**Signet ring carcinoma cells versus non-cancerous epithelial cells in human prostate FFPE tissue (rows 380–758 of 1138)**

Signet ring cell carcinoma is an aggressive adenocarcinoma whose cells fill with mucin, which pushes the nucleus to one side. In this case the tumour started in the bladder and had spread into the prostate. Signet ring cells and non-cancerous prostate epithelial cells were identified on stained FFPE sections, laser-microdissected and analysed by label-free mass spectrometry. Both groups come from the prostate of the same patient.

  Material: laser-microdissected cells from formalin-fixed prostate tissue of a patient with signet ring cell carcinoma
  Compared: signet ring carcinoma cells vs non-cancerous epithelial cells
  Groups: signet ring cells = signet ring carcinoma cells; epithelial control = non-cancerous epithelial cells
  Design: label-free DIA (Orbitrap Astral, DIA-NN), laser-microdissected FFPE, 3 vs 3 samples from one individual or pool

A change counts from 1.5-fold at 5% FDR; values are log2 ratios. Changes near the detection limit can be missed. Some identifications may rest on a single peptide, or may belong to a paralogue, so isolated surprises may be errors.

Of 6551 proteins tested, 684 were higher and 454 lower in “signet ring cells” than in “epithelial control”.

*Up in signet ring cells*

| gene | protein name | log2 fold change |
| --- | --- | --- |
| MTHFD1 | C-1-tetrahydrofolate synthase, cytoplasmic | +1.7 |
| NSD2 | Histone-lysine N-methyltransferase NSD2 | +1.7 |
| BAIAP2L1 | BAR/IMD domain-containing adapter protein 2-like 1 | +1.7 |
| ERAP1 | Endoplasmic reticulum aminopeptidase 1 | +1.7 |
| TNFSF10 | Tumor necrosis factor ligand superfamily member 10 | +1.7 |
| DNMT1 | DNA (cytosine-5)-methyltransferase 1 | +1.7 |
| ALDH16A1 | Aldehyde dehydrogenase family 16 member A1 | +1.7 |
| MELTF | Melanotransferrin | +1.7 |
| APOA4 | Apolipoprotein A-IV | +1.7 |
| PPIC | Peptidyl-prolyl cis-trans isomerase C | +1.7 |
| FRK | Tyrosine-protein kinase FRK | +1.7 |
| NPC1 | NPC intracellular cholesterol transporter 1 | +1.7 |
| LRRC63 | Leucine-rich repeat-containing protein 63 | +1.7 |
| HMGB3 | High mobility group protein B3 | +1.7 |
| SYTL2 | Synaptotagmin-like protein 2 | +1.7 |
| ASL | Argininosuccinate lyase | +1.7 |
| SPNS1 | Protein spinster homolog 1 | +1.7 |
| LIG1 | DNA ligase 1 | +1.7 |
| GSN | Gelsolin | +1.6 |
| LRRK1 | Leucine-rich repeat serine/threonine-protein kinase 1 | +1.6 |
| LGALS9 | Galectin-9 | +1.6 |
| HLA-B | HLA class I histocompatibility antigen, B alpha chain | +1.6 |
| PABPC4 | Polyadenylate-binding protein 4 | +1.6 |
| SLC4A2 | Anion exchange protein 2 | +1.6 |
| EML4 | Echinoderm microtubule-associated protein-like 4 | +1.6 |
| ACTA1 | Actin, alpha skeletal muscle | +1.6 |
| STXBP1 | Syntaxin-binding protein 1 | +1.6 |
| DCTPP1 | dCTP pyrophosphatase 1 | +1.6 |
| UBAP2 | Ubiquitin-associated protein 2 | +1.6 |
| KPNA2 | Importin subunit alpha-1 | +1.6 |
| ERMP1 | Endoplasmic reticulum metallopeptidase 1 | +1.6 |
| SPPL2A | Signal peptide peptidase-like 2A | +1.6 |
| COL1A2 | Collagen alpha-2(I) chain | +1.6 |
| PUS1 | Pseudouridylate synthase 1 homolog | +1.6 |
| CARHSP1 | Calcium-regulated heat-stable protein 1 | +1.6 |
| MTHFD2 | Bifunctional methylenetetrahydrofolate dehydrogenase/cyclohydrolase, mitochondrial | +1.6 |
| NOP14 | Nucleolar protein 14 | +1.5 |
| DDX52 | Probable ATP-dependent RNA helicase DDX52 | +1.5 |
| EHHADH | Peroxisomal bifunctional enzyme | +1.5 |
| IFI16 | Gamma-interferon-inducible protein 16 | +1.5 |
| GARS1 | Glycine--tRNA ligase | +1.5 |
| PSMG2 | Proteasome assembly chaperone 2 | +1.5 |
| ATP6AP2 | Renin receptor | +1.5 |
| DPYSL3 | Dihydropyrimidinase-related protein 3 | +1.5 |
| NUP210 | Nuclear pore membrane glycoprotein 210 | +1.5 |
| SLC26A6 | Solute carrier family 26 member 6 | +1.5 |
| SRM | Spermidine synthase | +1.5 |
| TMEM106B | Transmembrane protein 106B | +1.5 |
| LTBP1 | Latent-transforming growth factor beta-binding protein 1 | +1.5 |
| HAUS6 | HAUS augmin-like complex subunit 6 | +1.5 |
| CEP131 | Centrosomal protein of 131 kDa | +1.5 |
| NACA4P | Putative nascent polypeptide-associated complex subunit alpha-like protein | +1.5 |
| NNMT | Nicotinamide N-methyltransferase | +1.5 |
| BSG | Basigin | +1.5 |
| PYCR1 | Pyrroline-5-carboxylate reductase 1, mitochondrial | +1.5 |
| PMM2 | Phosphomannomutase 2 | +1.5 |
| COL12A1 | Collagen alpha-1(XII) chain | +1.5 |
| SMTN | Smoothelin | +1.5 |
| UTP25 | U3 small nucleolar RNA-associated protein 25 homolog | +1.5 |
| NAPB | Beta-soluble NSF attachment protein | +1.5 |
| PYCARD | Apoptosis-associated speck-like protein containing a CARD | +1.5 |
| PPIE | Peptidyl-prolyl cis-trans isomerase E | +1.4 |
| ACSL4 | Long-chain-fatty-acid--CoA ligase 4 | +1.4 |
| TPM1 | Tropomyosin alpha-1 chain | +1.4 |
| SRFBP1 | Serum response factor-binding protein 1 | +1.4 |
| TES | Testin | +1.4 |
| NOL6 | Nucleolar protein 6 | +1.4 |
| KREMEN2 | Kremen protein 2 | +1.4 |
| BRI3BP | BRI3-binding protein | +1.4 |
| CHAF1B | Chromatin assembly factor 1 subunit B | +1.4 |
| FRYL | Protein furry homolog-like | +1.4 |
| CDKAL1 | Threonylcarbamoyladenosine tRNA methylthiotransferase | +1.4 |
| PIGU | GPI-anchor transamidase component PIGU | +1.4 |
| VCAN | Versican core protein | +1.4 |
| GRAMD1C | Protein Aster-C | +1.4 |
| HLA-C | HLA class I histocompatibility antigen, C alpha chain | +1.4 |
| SLC27A3 | Long-chain fatty acid transport protein 3 | +1.4 |
| P3H1 | Prolyl 3-hydroxylase 1 | +1.4 |
| CORO1A | Coronin-1A | +1.4 |
| CLDN3 | Claudin-3 | +1.4 |
| STMN1 | Stathmin | +1.4 |
| PRKCA | Protein kinase C alpha type | +1.4 |
| ZFAND6 | AN1-type zinc finger protein 6 | +1.4 |
| ARHGAP26 | Rho GTPase-activating protein 26 | +1.4 |
| HSPBP1 | Hsp70-binding protein 1 | +1.4 |
| SPINT2 | Kunitz-type protease inhibitor 2 | +1.4 |
| C8G | Complement component C8 gamma chain | +1.4 |
| ESF1 | ESF1 homolog | +1.4 |
| MYADM | Myeloid-associated differentiation marker | +1.4 |
| B2M | Beta-2-microglobulin | +1.4 |
| FEN1 | Flap endonuclease 1 | +1.4 |
| BAZ1A | Bromodomain adjacent to zinc finger domain protein 1A | +1.4 |
| PLS1 | Plastin-1 | +1.4 |
| VRK3 | Serine/threonine-protein kinase VRK3 | +1.4 |
| TXNDC5 | Thioredoxin domain-containing protein 5 | +1.4 |
| GK | Glycerol kinase | +1.4 |
| GALNT12 | Polypeptide N-acetylgalactosaminyltransferase 12 | +1.4 |
| PON1 | Serum paraoxonase/arylesterase 1 | +1.3 |
| SERPINH1 | Serpin H1 | +1.3 |
| SLC7A1 | High affinity cationic amino acid transporter 1 | +1.3 |
| NOP2 | 28S rRNA (cytosine(4447)-C(5))-methyltransferase | +1.3 |
| CCPG1 | Cell cycle progression protein 1 | +1.3 |
| NOP16 | Nucleolar protein 16 | +1.3 |
| VASP | Vasodilator-stimulated phosphoprotein | +1.3 |
| FLNC | Filamin-C | +1.3 |
| GART | Trifunctional purine biosynthetic protein adenosine-3 | +1.3 |
| SMN1 | Survival motor neuron protein | +1.3 |
| COL1A1 | Collagen alpha-1(I) chain | +1.3 |
| DDX18 | ATP-dependent RNA helicase DDX18 | +1.3 |
| PPP4R1 | Serine/threonine-protein phosphatase 4 regulatory subunit 1 | +1.3 |
| PREP | Prolyl endopeptidase | +1.3 |
| ATIC | Bifunctional purine biosynthesis protein ATIC | +1.3 |
| DCAF13 | DDB1- and CUL4-associated factor 13 | +1.3 |
| TGFBI | Transforming growth factor-beta-induced protein ig-h3 | +1.3 |
| LAMA4 | Laminin subunit alpha-4 | +1.3 |
| GFPT1 | Glutamine--fructose-6-phosphate aminotransferase [isomerizing] 1 | +1.3 |
| NOC4L | Nucleolar complex protein 4 homolog | +1.3 |
| CASP1 | Caspase-1 | +1.3 |
| RPUSD2 | Pseudouridylate synthase RPUSD2 | +1.3 |
| TUBB6 | Tubulin beta-6 chain | +1.3 |
| STK10 | Serine/threonine-protein kinase 10 | +1.3 |
| TFCP2 | Alpha-globin transcription factor CP2 | +1.3 |
| LGMN | Legumain | +1.3 |
| LDHA | L-lactate dehydrogenase A chain | +1.3 |
| HNRNPAB | Heterogeneous nuclear ribonucleoprotein A/B | +1.3 |
| EDEM3 | ER degradation-enhancing alpha-mannosidase-like protein 3 | +1.2 |
| NLRP2 | NACHT, LRR and PYD domains-containing protein 2 | +1.2 |
| POLD1 | DNA polymerase delta catalytic subunit | +1.2 |
| PTRHD1 | Putative peptidyl-tRNA hydrolase PTRHD1 | +1.2 |
| ABI3BP | Target of Nesh-SH3 | +1.2 |
| CORO1C | Coronin-1C | +1.2 |
| MSH6 | DNA mismatch repair protein Msh6 | +1.2 |
| AGPS | Alkyldihydroxyacetonephosphate synthase, peroxisomal | +1.2 |
| BAG1 | BAG family molecular chaperone regulator 1 | +1.2 |
| DNAJC2 | DnaJ homolog subfamily C member 2 | +1.2 |
| TMCO1 | Calcium load-activated calcium channel | +1.2 |
| POLD2 | DNA polymerase delta subunit 2 | +1.2 |
| FAM136A | Protein FAM136A | +1.2 |
| PFKFB2 | 6-phosphofructo-2-kinase/fructose-2,6-bisphosphatase 2 | +1.2 |
| RPE | Ribulose-phosphate 3-epimerase | +1.2 |
| RNASEH2B | Ribonuclease H2 subunit B | +1.2 |
| FMOD | Fibromodulin | +1.2 |
| LRPAP1 | Alpha-2-macroglobulin receptor-associated protein | +1.2 |
| RANBP1 | Ran-specific GTPase-activating protein | +1.2 |
| AK6 | Adenylate kinase isoenzyme 6 | +1.2 |
| CLN6 | Ceroid-lipofuscinosis neuronal protein 6 | +1.2 |
| TOR2A | Torsin-2A | +1.2 |
| PUS7 | Pseudouridylate synthase 7 homolog | +1.2 |
| CASP8 | Caspase-8 | +1.2 |
| PSMG1 | Proteasome assembly chaperone 1 | +1.2 |
| PCNA | Proliferating cell nuclear antigen | +1.2 |
| TOR1B | Torsin-1B | +1.2 |
| EPHB3 | Ephrin type-B receptor 3 | +1.2 |
| C1QC | Complement C1q subcomponent subunit C | +1.1 |
| DERA | Deoxyribose-phosphate aldolase | +1.1 |
| DDX10 | Probable ATP-dependent RNA helicase DDX10 | +1.1 |
| FLNA | Filamin-A | +1.1 |
| PSMB8 | Proteasome subunit beta type-8 | +1.1 |
| IRF2BP2 | Interferon regulatory factor 2-binding protein 2 | +1.1 |
| IMP3 | U3 small nucleolar ribonucleoprotein protein IMP3 | +1.1 |
| CHD1 | Chromodomain-helicase-DNA-binding protein 1 | +1.1 |
| POLR1G | DNA-directed RNA polymerase I subunit RPA34 | +1.1 |
| ITGA1 | Integrin alpha-1 | +1.1 |
| MARCKSL1 | MARCKS-related protein | +1.1 |
| GFUS | GDP-L-fucose synthase | +1.1 |
| TTC38 | Tetratricopeptide repeat protein 38 | +1.1 |
| LBR | Delta(14)-sterol reductase LBR | +1.1 |
| ZYX | Zyxin | +1.1 |
| ZNF598 | E3 ubiquitin-protein ligase ZNF598 | +1.1 |
| WARS1 | Tryptophan--tRNA ligase, cytoplasmic | +1.1 |
| CDC37 | Hsp90 co-chaperone Cdc37 | +1.1 |
| BUD23 | 18S rRNA (guanine-N(7))-methyltransferase | +1.1 |
| LACTB | Serine beta-lactamase-like protein LACTB, mitochondrial | +1.1 |
| WDR43 | WD repeat-containing protein 43 | +1.1 |
| UTP18 | U3 small nucleolar RNA-associated protein 18 homolog | +1.1 |
| FLAD1 | FAD synthase | +1.1 |
| LPIN2 | Phosphatidate phosphatase LPIN2 | +1.1 |
| DTYMK | Thymidylate kinase | +1.1 |
| PALLD | Palladin | +1.1 |
| ZCCHC3 | Zinc finger CCHC domain-containing protein 3 | +1.1 |
| UTP14A | U3 small nucleolar RNA-associated protein 14 homolog A | +1.1 |
| NPM3 | Nucleoplasmin-3 | +1.1 |
| SLC25A40 | Mitochondrial glutathione transporter SLC25A40 | +1.1 |
| WDR46 | WD repeat-containing protein 46 | +1.1 |
| DDX21 | Nucleolar RNA helicase 2 | +1.1 |
| LSG1 | Large subunit GTPase 1 homolog | +1.1 |
| PSME4 | Proteasome activator complex subunit 4 | +1.1 |
| LSR | Lipolysis-stimulated lipoprotein receptor | +1.1 |
| OGN | Mimecan | +1.1 |

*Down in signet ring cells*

| gene | protein | log2 fold change |
| --- | --- | --- |
| TPD52L1 | Tumor protein D53 | -1.4 |
| JMJD7 | Bifunctional peptidase and (3S)-lysyl hydroxylase JMJD7 | -1.4 |
| IQGAP2 | Ras GTPase-activating-like protein IQGAP2 | -1.4 |
| AUH | Methylglutaconyl-CoA hydratase, mitochondrial | -1.4 |
| ME2 | NAD-dependent malic enzyme, mitochondrial | -1.4 |
| CTSZ | Cathepsin Z | -1.4 |
| AOX1 | Aldehyde oxidase | -1.4 |
| TBC1D24 | TBC1 domain family member 24 | -1.4 |
| TAX1BP3 | Tax1-binding protein 3 | -1.4 |
| SSH3 | Protein phosphatase Slingshot homolog 3 | -1.4 |
| ACOX3 | Peroxisomal acyl-coenzyme A oxidase 3 | -1.4 |
| IDH1 | Isocitrate dehydrogenase [NADP] cytoplasmic | -1.3 |
| ALDH1L1 | Cytosolic 10-formyltetrahydrofolate dehydrogenase | -1.3 |
| LHPP | Phospholysine phosphohistidine inorganic pyrophosphate phosphatase | -1.3 |
| ACADM | Medium-chain specific acyl-CoA dehydrogenase, mitochondrial | -1.3 |
| RIDA | 2-iminobutanoate/2-iminopropanoate deaminase | -1.3 |
| PLCB1 | 1-phosphatidylinositol 4,5-bisphosphate phosphodiesterase beta-1 | -1.3 |
| SUMF2 | Inactive C-alpha-formylglycine-generating enzyme 2 | -1.3 |
| MDP1 | Magnesium-dependent phosphatase 1 | -1.3 |
| LIG4 | DNA ligase 4 | -1.3 |
| TACC1 | Transforming acidic coiled-coil-containing protein 1 | -1.3 |
| ENAH | Protein enabled homolog | -1.3 |
| PITPNA | Phosphatidylinositol transfer protein alpha isoform | -1.3 |
| VAMP4 | Vesicle-associated membrane protein 4 | -1.3 |
| NCOA2 | Nuclear receptor coactivator 2 | -1.3 |
| MSRB2 | Methionine-R-sulfoxide reductase B2, mitochondrial | -1.3 |
| YAP1 | Transcriptional coactivator YAP1 | -1.3 |
| FAM3C | Protein FAM3C | -1.3 |
| DBI | Acyl-CoA-binding protein | -1.3 |
| ANXA1 | Annexin A1 | -1.3 |
| BBX | HMG box transcription factor BBX | -1.3 |
| CAB39L | Calcium-binding protein 39-like | -1.3 |
| ACSM3 | Acyl-coenzyme A synthetase ACSM3, mitochondrial | -1.3 |
| MCEE | Methylmalonyl-CoA epimerase, mitochondrial | -1.3 |
| MROH1 | Maestro heat-like repeat-containing protein family member 1 | -1.3 |
| TMEM115 | Transmembrane protein 115 | -1.3 |
| ARHGAP6 | Rho GTPase-activating protein 6 | -1.3 |
| BET1L | BET1-like protein | -1.3 |
| FAM174A | Membrane protein FAM174A | -1.3 |
| ECH1 | Delta(3,5)-Delta(2,4)-dienoyl-CoA isomerase, mitochondrial | -1.3 |
| CYB5R3 | NADH-cytochrome b5 reductase 3 | -1.2 |
| CPT1A | Carnitine O-palmitoyltransferase 1, liver isoform | -1.2 |
| UFSP2 | Ufm1-specific protease 2 | -1.2 |
| SLC33A1 | Acetyl-coenzyme A transporter 1 | -1.2 |
| RHBDD2 | Rhomboid domain-containing protein 2 | -1.2 |
| DOCK5 | Dedicator of cytokinesis protein 5 | -1.2 |
| ECHDC3 | Enoyl-CoA hydratase domain-containing protein 3, mitochondrial | -1.2 |
| APOL2 | Apolipoprotein L2 | -1.2 |
| SEC11C | Signal peptidase complex catalytic subunit SEC11C | -1.2 |
| WDR91 | WD repeat-containing protein 91 | -1.2 |
| CAPG | Macrophage-capping protein | -1.2 |
| GLTP | Glycolipid transfer protein | -1.2 |
| PCK2 | Phosphoenolpyruvate carboxykinase [GTP], mitochondrial | -1.2 |
| SMAD2 | Mothers against decapentaplegic homolog 2 | -1.2 |
| IRF9 | Interferon regulatory factor 9 | -1.2 |
| CAMK2D | Calcium/calmodulin-dependent protein kinase type II subunit delta | -1.2 |
| PLD3 | 5'-3' exonuclease PLD3 | -1.2 |
| PTGR2 | Prostaglandin reductase 2 | -1.2 |
| COBLL1 | Cordon-bleu protein-like 1 | -1.2 |
| GAMT | Guanidinoacetate N-methyltransferase | -1.2 |
| RRM2B | Ribonucleoside-diphosphate reductase subunit M2 B | -1.2 |
| SUOX | Sulfite oxidase, mitochondrial | -1.2 |
| FTH1 | Ferritin heavy chain | -1.2 |
| RHOT1 | Mitochondrial Rho GTPase 1 | -1.2 |
| NFIC | Nuclear factor 1 C-type | -1.2 |
| COMTD1 | Catechol O-methyltransferase domain-containing protein 1 | -1.2 |
| CPEB2 | Cytoplasmic polyadenylation element-binding protein 2 | -1.2 |
| C11orf54 | Ester hydrolase C11orf54 | -1.2 |
| TACO1 | Translational activator of cytochrome c oxidase 1 | -1.2 |
| DERL2 | Derlin-2 | -1.2 |
| CYB5R1 | NADH-cytochrome b5 reductase 1 | -1.2 |
| HSBP1 | Heat shock factor-binding protein 1 | -1.2 |
| PPFIBP2 | Liprin-beta-2 | -1.2 |
| CTH | Cystathionine gamma-lyase | -1.2 |
| ITGA3 | Integrin alpha-3 | -1.2 |
| PFN2 | Profilin-2 | -1.2 |
| GSTT1 | Glutathione S-transferase theta-1 | -1.2 |
| ISCA2 | Iron-sulfur cluster assembly 2 homolog, mitochondrial | -1.1 |
| CTSD | Cathepsin D | -1.1 |
| AGO1 | Protein argonaute-1 | -1.1 |
| IFT25 | Intraflagellar transport protein 25 homolog | -1.1 |
| THTPA | Thiamine-triphosphatase | -1.1 |
| GFOD2 | Glucose-fructose oxidoreductase domain-containing protein 2 | -1.1 |
| CIRBP | Cold-inducible RNA-binding protein | -1.1 |
| FECH | Ferrochelatase, mitochondrial | -1.1 |
| HMGCL | Hydroxymethylglutaryl-CoA lyase, mitochondrial | -1.1 |
| GMPPB | Mannose-1-phosphate guanylyltransferase catalytic subunit beta | -1.1 |
| MSI2 | RNA-binding protein Musashi homolog 2 | -1.1 |
| CPT2 | Carnitine O-palmitoyltransferase 2, mitochondrial | -1.1 |
| OXSR1 | Serine/threonine-protein kinase OSR1 | -1.1 |
| ACAD8 | Isobutyryl-CoA dehydrogenase, mitochondrial | -1.1 |
| ECHDC2 | Enoyl-CoA hydratase domain-containing protein 2, mitochondrial | -1.1 |
| CAPN1 | Calpain-1 catalytic subunit | -1.1 |
| PABPC3 | Polyadenylate-binding protein 3 | -1.1 |
| PRDX5 | Peroxiredoxin-5, mitochondrial | -1.1 |
| DTNB | Dystrobrevin beta | -1.1 |
| GNA13 | Guanine nucleotide-binding protein subunit alpha-13 | -1.1 |
| WBP2 | WW domain-binding protein 2 | -1.1 |
| SSBP2/SSBP4/SSBP3 | Single-stranded DNA-binding protein 2 | -1.1 |
| ANXA5 | Annexin A5 | -1.1 |
| TKFC | Triokinase/FMN cyclase | -1.1 |
| PRDX1 | Peroxiredoxin-1 | -1.1 |
| CTNNA1 | Catenin alpha-1 | -1.1 |
| SNX9 | Sorting nexin-9 | -1.1 |
| PGRMC2 | Membrane-associated progesterone receptor component 2 | -1.1 |
| FAM83F | Protein FAM83F | -1.1 |
| GMPR2 | GMP reductase 2 | -1.1 |
| PACSIN3 | Protein kinase C and casein kinase substrate in neurons protein 3 | -1.1 |
| ALKBH5 | RNA demethylase ALKBH5 | -1.1 |
| WASHC3 | WASH complex subunit 3 | -1.1 |
| CLDN7 | Claudin-7 | -1.1 |
| OSGEP | tRNA N6-adenosine threonylcarbamoyltransferase | -1.1 |
| SUN2 | SUN domain-containing protein 2 | -1.1 |
| GLIPR2 | Golgi-associated plant pathogenesis-related protein 1 | -1.1 |
| ATP5IF1 | ATPase inhibitor, mitochondrial | -1.1 |
| EEF1D | Elongation factor 1-delta | -1.1 |
| HDDC3 | Guanosine-3',5'-bis(diphosphate) 3'-pyrophosphohydrolase MESH1 | -1.1 |
| ERBB2 | Receptor tyrosine-protein kinase erbB-2 | -1.1 |
| KIF13B | Kinesin-like protein KIF13B | -1.1 |
| SLC25A11 | Mitochondrial 2-oxoglutarate/malate carrier protein | -1.0 |
| H2AZ1/H2AZ2 | Histone H2A.Z | -1.0 |
| AAK1 | AP2-associated protein kinase 1 | -1.0 |
| HAAO | 3-hydroxyanthranilate 3,4-dioxygenase | -1.0 |
| ACP6 | Lysophosphatidic acid phosphatase type 6 | -1.0 |
| COASY | Bifunctional coenzyme A synthase | -1.0 |
| WDR81 | WD repeat-containing protein 81 | -1.0 |
| NDUFB2 | NADH dehydrogenase [ubiquinone] 1 beta subcomplex subunit 2, mitochondrial | -1.0 |
| SHPK | Sedoheptulokinase | -1.0 |
| CHMP1A | Charged multivesicular body protein 1a | -1.0 |
| LMAN1 | Protein ERGIC-53 | -1.0 |
| CYBRD1 | Plasma membrane ascorbate-dependent reductase CYBRD1 | -1.0 |
| PABPC1 | Polyadenylate-binding protein 1 | -1.0 |
| DDT | D-dopachrome decarboxylase | -1.0 |
| MANF | Mesencephalic astrocyte-derived neurotrophic factor | -1.0 |
| GNG12 | Guanine nucleotide-binding protein G(I)/G(S)/G(O) subunit gamma-12 | -1.0 |
| RMDN2 | Regulator of microtubule dynamics protein 2 | -1.0 |
| SLC38A10 | Solute carrier family 38 member 10 | -1.0 |
| FIS1 | Mitochondrial fission 1 protein | -1.0 |
| LYSMD3 | LysM and putative peptidoglycan-binding domain-containing protein 3 | -1.0 |
| PGM1 | Phosphoglucomutase-1 | -1.0 |
| RPS6KA5 | Ribosomal protein S6 kinase alpha-5 | -1.0 |
| GHDC | GH3 domain-containing protein | -1.0 |
| PRDX6 | Peroxiredoxin-6 | -1.0 |
| SIAE | Sialate O-acetylesterase | -1.0 |
| BPHL | Serine hydrolase BPHL | -1.0 |
| KIAA0319L | Dyslexia-associated protein KIAA0319-like protein | -1.0 |
| SDR39U1 | Epimerase family protein SDR39U1 | -1.0 |
| CTNND1 | Catenin delta-1 | -1.0 |
| PURA | Transcriptional activator protein Pur-alpha | -1.0 |
| C8orf82 | UPF0598 protein C8orf82 | -1.0 |
| UROD | Uroporphyrinogen decarboxylase | -1.0 |
| SUCO | SUN domain-containing ossification factor | -1.0 |
| GNG10 | Guanine nucleotide-binding protein G(I)/G(S)/G(O) subunit gamma-10 | -1.0 |
| CDK5RAP3 | CDK5 regulatory subunit-associated protein 3 | -1.0 |
| GSDMD | Gasdermin-D | -1.0 |
| COPS7A | COP9 signalosome complex subunit 7a | -1.0 |
| CBX1 | Chromobox protein homolog 1 | -1.0 |
| CUL5 | Cullin-5 | -1.0 |
| TMX4 | Thioredoxin-related transmembrane protein 4 | -1.0 |
| IRF6 | Interferon regulatory factor 6 | -1.0 |
| GOSR2 | Golgi SNAP receptor complex member 2 | -1.0 |
| RDX | Radixin | -0.9 |
| EIF2B5 | Translation initiation factor eIF2B subunit epsilon | -0.9 |
| MIOS | GATOR2 complex protein MIOS | -0.9 |
| HDHD2 | Haloacid dehalogenase-like hydrolase domain-containing protein 2 | -0.9 |
| CTNNB1 | Catenin beta-1 | -0.9 |
| VTI1A | Vesicle transport through interaction with t-SNAREs homolog 1A | -0.9 |
| PTER | N-acetyltaurine hydrolase | -0.9 |
| PPP2R2D | Serine/threonine-protein phosphatase 2A 55 kDa regulatory subunit B delta isoform | -0.9 |
| ATP7A | Copper-transporting ATPase 1 | -0.9 |
| PCYOX1 | Prenylcysteine oxidase 1 | -0.9 |
| NDUFA2 | NADH dehydrogenase [ubiquinone] 1 alpha subcomplex subunit 2 | -0.9 |
| PLEKHA6 | Pleckstrin homology domain-containing family A member 6 | -0.9 |
| TBCEL | Tubulin-specific chaperone cofactor E-like protein | -0.9 |
| CHP1 | Calcineurin B homologous protein 1 | -0.9 |
| TALDO1 | Transaldolase | -0.9 |
| GNB1 | Guanine nucleotide-binding protein G(I)/G(S)/G(T) subunit beta-1 | -0.9 |
| TP53RK | EKC/KEOPS complex subunit TP53RK | -0.9 |
| STX12 | Syntaxin-12 | -0.9 |
| MSRA | Mitochondrial peptide methionine sulfoxide reductase | -0.9 |
| NAXD | ATP-dependent (S)-NAD(P)H-hydrate dehydratase | -0.9 |
| PPM1H | Protein phosphatase 1H | -0.9 |
| GTPBP1 | GTP-binding protein 1 | -0.9 |
| IFT27 | Intraflagellar transport protein 27 homolog | -0.9 |
| TMEM109 | Voltage-gated monoatomic cation channel TMEM109 | -0.9 |
| CCDC127 | Coiled-coil domain-containing protein 127 | -0.9 |
| TMED4 | Transmembrane emp24 domain-containing protein 4 | -0.9 |
| PLEKHA7 | Pleckstrin homology domain-containing family A member 7 | -0.9 |
| IAH1 | Isoamyl acetate-hydrolyzing esterase 1 homolog | -0.9 |
| GMPPA | Mannose-1-phosphate guanylyltransferase regulatory subunit alpha | -0.9 |